Zinc finger protein 330 (Zfp330) in Rattus norvegicus

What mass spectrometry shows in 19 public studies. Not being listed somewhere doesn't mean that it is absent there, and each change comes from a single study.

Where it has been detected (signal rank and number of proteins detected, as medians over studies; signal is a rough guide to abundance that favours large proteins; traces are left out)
- medial prefrontal cortex  no. 2100 of 4500 (1 study)
- cardiomyocytes  no. 2200 of 4700 (2 studies)
- heart  no. 2700 of 5500 (2 studies, 2100 to 3300)
- INS-1 cells  no. 2700 of 5000 (1 study)
- hippocampus  no. 3200 of 6700 (2 studies, 2000 to 4500)
- bone marrow mesenchymal stromal cells  no. 3500 of 7300 (1 study)
- PC12 cells  no. 2500 of 3600 (1 study)
- INS-1E cells  no. 4400 of 10000 (1 study)
- cultured neuronal cells  no. 3600 of 6300 (1 study)
- spinal cord  no. 4100 of 6900 (2 studies, 3700 to 4600)
- NR8383 cells  no. 4100 of 6000 (1 study)
- neurointermediate lobe of pituitary  no. 4600 of 7400 (2 studies, 4500 to 4800)
- frontal cortex  no. 4600 of 6700 (1 study)

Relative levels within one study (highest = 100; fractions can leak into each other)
- fractions of INS-1E cells: cytoplasm 100, whole 54, membranes 15, nucleus 5

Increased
- angiotumoroid (tumor cells plus microvascular fragments) vs microvascular fragment spheroid — angiotumoroids of primary rat breast tumor cells co-cultured with adipose-derived microvascular fragments in low-attachment culture vs spheroids of rat adipose-derived microvascular fragments grown in low-attachment culture — 1.8× (n=4)
- 1 day of differentiation vs undifferentiated myoblasts — membrane-enriched fraction of rat L6 myoblast cell line differentiated into myotubes — 1.4× (n=3)
- 3 days of differentiation vs undifferentiated myoblasts — membrane-enriched fraction of rat L6 myoblast cell line differentiated into myotubes — 1.7× (n=3)
- 7-day myotubes vs undifferentiated myoblasts — membrane-enriched fraction of rat L6 myoblast cell line differentiated into myotubes — 1.6× (n=3)

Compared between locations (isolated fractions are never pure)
- membrane fraction vs total lysate — Rattus norvegicus INS-1E cells — 4.3× lower (n=3)
- nucleus vs total lysate — Rattus norvegicus INS-1E cells — 11× lower (n=3)